Title: Orc6, Origin recognition complex subunit 6 in Drosophila melanogaster

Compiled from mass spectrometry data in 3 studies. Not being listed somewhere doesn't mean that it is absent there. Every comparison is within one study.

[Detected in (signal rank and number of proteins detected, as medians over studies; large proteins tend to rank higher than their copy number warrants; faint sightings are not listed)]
- preblastoderm embryo extract; rank 1600 of 2500 (1 study)

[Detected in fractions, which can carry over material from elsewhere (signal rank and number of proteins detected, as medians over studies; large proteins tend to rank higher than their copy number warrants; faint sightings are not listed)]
- embryo, nucleus; rank 780 of 3600 (1 study)

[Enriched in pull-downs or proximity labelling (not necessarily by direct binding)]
- ORC2-GFP pull-down vs Oregon R control pull-down, in anti-GFP pull-downs from embryos of Drosophila melanogaster: quantified only in ORC2-GFP (n=3)